3-Methylxanthine

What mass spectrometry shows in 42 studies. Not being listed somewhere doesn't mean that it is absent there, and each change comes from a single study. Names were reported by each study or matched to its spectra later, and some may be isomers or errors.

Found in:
  blood plasma (Homo sapiens); 16 studies
  blood serum (Homo sapiens); 7 studies
  feces (Homo sapiens); 6 studies
  urine (Homo sapiens); 4 studies
  feces (microbial community with Homo sapiens); 2 studies
  head (Drosophila melanogaster); 1 study
  fruit (Eriobotrya japonica); 1 study
  sputum (Homo sapiens); 1 study
  pancreatic cyst fluid (Homo sapiens); 1 study
  blood (Homo sapiens); 1 study
  thyroid (Homo sapiens); 1 study
  cerebrospinal fluid (Homo sapiens); 1 study
  vitreous humor (Homo sapiens); 1 study
  heart (Mus musculus); 1 study
  amniotic fluid (Rattus norvegicus); 1 study
  kidney (Rattus norvegicus); 1 study
  blood plasma (Tamiasciurus hudsonicus); 1 study

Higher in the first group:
  age 24 months vs birth, in feces of infants and young children: 2.4× (n=40)

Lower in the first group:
  obesity without neuropathy vs lean controls, in blood plasma of obese adults vs blood plasma of lean adults without neuropathy: 2.8× (n=43)
  obese with neuropathy vs lean controls, in blood plasma of obese adults vs blood plasma of lean adults without neuropathy: 2.1× (n=43)
  4-day vegetarian diet vs habitual omnivorous diet, in blood plasma of healthy omnivorous adult women: 10× (n=35)
  colorectal cancer vs healthy controls, in human feces: 2× (n=30)
  4-day vegetarian diet vs habitual omnivorous diet, in urine of healthy omnivorous adult women: 32× (n=35)